== 2-Deoxygalactose ==

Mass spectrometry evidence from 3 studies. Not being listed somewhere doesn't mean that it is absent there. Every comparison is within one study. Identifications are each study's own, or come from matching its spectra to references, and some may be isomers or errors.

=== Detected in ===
• blood serum (Canis lupus familiaris)	1 study
• feces (Homo sapiens with microbial community)	1 study
• HT-1080 cells (Homo sapiens)	1 study